TG 22:5_40:2

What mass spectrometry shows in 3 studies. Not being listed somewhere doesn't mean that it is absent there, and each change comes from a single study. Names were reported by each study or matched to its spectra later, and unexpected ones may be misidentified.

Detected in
- liver (Mus musculus): 1 study
- liver tumor (Mus musculus): 1 study
- mPDAC1 cells (Mus musculus): 1 study
- pancreatic cancer cells (Mus musculus): 1 study

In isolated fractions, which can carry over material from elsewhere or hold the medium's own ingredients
- SH-SY5Y cells, endolysosomes (Homo sapiens): 1 study

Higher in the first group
- liver of adult male C57BL/6N mice | high fat diet vs control diet, both PBS injected | 17-fold (n=4)

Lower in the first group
- KrasG12D; Trp53-null mouse pancreatic ductal adenocarcinoma cells (mPDAC1) cultured in RPMI-1640 | lipid-depleted vs lipid-replete serum, in RPMI | 12-fold (n=3)
- KrasG12D; Trp53-null mouse pancreatic ductal adenocarcinoma cells (mPDAC1) cultured in TIFM | lipid-depleted vs lipid-replete serum, in TIFM | 14-fold (n=3)
- KrasG12D; Trp53-null mouse pancreatic ductal adenocarcinoma cells (mPDAC1) cultured in TIFM supplemented with 1.149 mM arginine | lipid-depleted vs lipid-replete serum, in TIFM + arginine | 4.2-fold (n=3)
- KrasG12D; Trp53-null mouse pancreatic ductal adenocarcinoma cells (mPDAC1) cultured in TIFM supplemented with 1.149 mM arginine vs KrasG12D; Trp53-null mouse pancreatic ductal adenocarcinoma cells (mPDAC1) cultured in TIFM | arginine supplementation (1.149 mM) vs none, in TIFM with lipid-replete serum | 2.4-fold (n=3)